# Polar metabolites (HILIC positive mode) in human left ventricle: non-ischaemic dilated cardiomyopathy without diabetes versus donor hearts

In non-ischaemic (dilated) cardiomyopathy, the heart enlarges and fails without significant coronary artery disease. Left ventricular muscle from hearts of non-diabetic patients with end-stage disease, explanted at transplantation, was compared with left ventricle from healthy donor hearts that were not used for transplantation. Tissue was snap-frozen within about 40 minutes of aortic cross-clamp, and a targeted panel of water-soluble metabolites was measured by HILIC LC-MS/MS in positive ion mode.

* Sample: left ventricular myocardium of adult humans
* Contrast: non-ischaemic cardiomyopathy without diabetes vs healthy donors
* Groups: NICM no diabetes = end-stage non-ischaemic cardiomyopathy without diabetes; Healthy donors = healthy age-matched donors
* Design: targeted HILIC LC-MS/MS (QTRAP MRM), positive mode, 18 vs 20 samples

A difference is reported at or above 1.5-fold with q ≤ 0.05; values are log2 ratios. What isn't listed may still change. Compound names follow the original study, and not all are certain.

Of 80 compounds compared, 1 was higher and none lower in “NICM no diabetes” than in “Healthy donors”.

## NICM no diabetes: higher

| metabolite | log2 fold change | replicates agreeing |
| --- | --- | --- |
| Triiodothyronine | +0.6 | 16/18 |

Cystamine and triiodothyronine are both higher in the failing hearts. The ischaemic forms of heart failure show a similar rise.